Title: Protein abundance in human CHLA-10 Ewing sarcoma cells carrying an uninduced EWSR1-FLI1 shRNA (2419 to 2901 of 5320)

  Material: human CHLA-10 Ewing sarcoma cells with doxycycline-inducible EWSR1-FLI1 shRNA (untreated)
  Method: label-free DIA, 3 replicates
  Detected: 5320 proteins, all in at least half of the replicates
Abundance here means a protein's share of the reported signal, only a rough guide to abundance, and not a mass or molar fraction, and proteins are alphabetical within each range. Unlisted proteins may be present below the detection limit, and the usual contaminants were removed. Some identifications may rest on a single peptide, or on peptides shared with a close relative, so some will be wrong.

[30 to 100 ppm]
ACOT13; ADAM17; AGPS; AKR7A2; ANAPC1; ANKRD35; ARFGAP1; ARIH2; ARL1; ARL2; ARL8A; ARMC10; ARMT1; ARRB1; ARSB; ASAP1; ATL3; ATP2B1; ATP6AP1; BANF1; BAZ1A; BPHL.
BRAT1; C8orf33; CASP7; CBR4; CDC27; CDK9; CENPF; CERS2; CFL2; CHMP7; CLASP1; CLCC1; CLPB; CNOT2; CNOT9; COG7; COMMD1; COQ8A; COTL1; CRTAP; CRYZL1; CTR9.
CYB5A; CYB5R1; DDAH1; DHPS; DHX36; DOCK11; DPM1; DR1; EBNA1BP2; ECSIT; ELMOD2; EMSY; EP400; EXOC6; EXOSC7; FAHD1; FAM3C; FAM91A1; FBN2; FBXO22; FIS1; FKBP15.
GAMT; GAPDHS; GBP2; GDAP1; GEMIN4; GET4; GLB1; GMPPB; GNAI1; GNL2; GNPDA1; GPHN; GPX1; GSTK1; HECTD4; HEXIM1; HK2; IDI1; IGBP1; IGF2BP2; IGSF8; IMPA1.
INPP5D; INTS1; INTS3; IPO8; IST1; ITM2A; IVD; JAK1; JMJD6; KAT7; KDM3B; KHDRBS3; KIF23; KIFBP; KLC2; KPNA3; L1RE1; LACTB2; LAMB1; LAMC1; LDHAL6A; LIG3.
LMTK2; LRBA; LRRFIP1; LYAR; MAD1L1; MAPK3; MAPK8IP3; MARCHF5; MCAM; METTL1; METTL13; MFN2; MGAT2; MRPL21; MRPS11; MRPS14; MRPS16; MRPS18B; MRPS35; MT-ND1; MTPN; MTR.
MXRA7; MYO1B; MYO5A; NARS2; NCAM2; NCAPD3; NCBP2; NCK1; NDUFA3; NDUFA7; NDUFA8; NDUFB6; NECAP2; NELFA; NHEJ1; NOL9; NPM3; NQO2; NRCAM; NSA2; NT5C; NT5E.
OCRL; OSBP2; PALM2AKAP2; PCCA; PCNP; PECAM1; PFDN4; PHC2; PHF14; PLBD2; PLCB3; PLCG2; PLEKHO2; PNKP; POFUT1; POLA2; POLD3; POLR3A; PPIE; PPP1R14B; PPP1R18; PPP2CA.
PPP2R5E; PPP3CA; PSMD9; PSMF1; PTBP3; PTPN23; PUS1; QKI; RAB34; RAB5A; RANBP9; RAP1A; RBBP6; RBM22; RBM42; REPS1; RER1; RFC1; RFTN1; RIOK2; RMDN1; RPS29.
S100A6; SACM1L; SAMD1; SEC24D; SLC25A22; SLC4A1AP; SLC4A2; SLFN11; SLFN5; SPCS3; SPTLC1; SRPK2; STAT2; STOM; STRIP1; STX7; TAF1; TERF2IP; TFAM; THOC3; TIPARP; TM9SF2.
TMEM70; TMUB1; TMX2; TNRC6B; TOMM5; TPP1; TRAPPC3; TRIM26; TRIM56; TRIR; TRMT2A; TSPYL5; TUBB4A; TXNL4A; UBE2T; UBE4A; UBQLN4; UQCRQ; USP32; VHL; WDR33; WDR48.
WHRN; YARS2; YES1; YTHDC2; ZC3H14; ZFP91.

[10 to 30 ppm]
ABRAXAS2; ACACA; ACADSB; ACP2; ACTR1B; AFG2B; AGFG1; AGO2; AGPAT1; ANKRD11; AP1S1; AP2S1; AP3S1.
ARFIP1; ARHGDIB; ARL8B; ARPP19; ASF1A; ATAD3B; ATG4B; BCAS2; BCKDHA; BDH2; BPGM; BPI; C8orf82.
CASK; CDH17; CENPV; CEP152; CGN; CHAF1A; CHMP4A; COL6A1; COL6A3; COPS7B; COQ5; CPD; CRAT.
CUEDC2; CWC25; DCLK1; DDX20; DDX3Y; DERL2; DHCR7; DHX40; DIMT1; DNAJB6; DTD1; EFHD2; EFL1.
EIF2B2; EIF3C; ELOB; EMC2; EMC3; EPN1; EPN3; ERC1; ERGIC1; ESCO1; ESRP2; ESYT2; ETFDH.
EXOC6B; EXOSC8; EYA3; FAM171A2; FANCI; FARP1; FARP2; FCGRT; FERMT3; FHOD1; FIP1L1; FKBP9; FLOT1.
FMNL3; FMR1; FNBP1L; GADD45GIP1; GAK; GCC2; GKAP1; GMDS; GMIP; GMPPA; GNB1L; GNG12; GPSM1.
GRB2; GSK3A; GTF3C5; GTPBP10; H2AC21; HCLS1; HOOK1; HPDL; HSPA1L; INTS7; IPO11; IRAK4; ISG15.
ITK; KIF1B; KIFC1; LAMB2; LEMD3; LSM12; MAGED1; MAN2A1; MAOB; MAP3K21; MAPRE3; MBOAT7; MED23.
METTL16; MGA; MGARP; MIA3; MLF2; MMP14; MMS19; MOB4; MPDU1; MPP1; MRPL17; MRPL22; MRPL41.
MRPL46; MRPL47; MRPL49; MRPS26; MRPS30; MT-ND5; MYO18A; NAV1; NCDN; NDUFA11; NDUFA2; NIP7; NOB1.
NOC4L; NOP10; NT5DC2; NUDT9; NUP37; NUP62; OSTC; OXR1; PCLO; PDCD5; PI4KA; PIP4K2B; PLXNA4.
PODN; POLR1B; PPFIA1; PPOX; PPRC1; PRPF38A; PRUNE1; PSME4; PSMG2; PTDSS1; PTGIS; PTRH2; PWP2.
QTRT2; RAB11B; RAB23; RABEP2; RABGAP1L; RAP1GAP; RARS2; RHOC; RHOG; RHOT1; RHOT2; RING1; RSF1.
RTN1; RUFY1; S100A13; SCAF1; SDF4; SEC24B; SHOC2; SLIRP; SLTM; SMARCD3; SNAP29; SOD1; SRPK1.
SRR; STAM; STAMBP; STK3; STRN; SYDE1; SYNJ2BP; TANC1; TAOK1; TBC1D5; THOC5; THYN1; TIGAR.
TM9SF4; TMED4; TMED7; TMEM165; TMEM33; TMEM65; TOMM20; TONSL; TOP3B; TP53BP2; TP53RK; TPBG; TRIM24.
TRIP13; TRMT6; TSC2; UBE2R2; UBXN6; USP48; VMA21; WASL; WDR26; WDR70; WIZ; XRCC1; ZNF280C.
ZNFX1.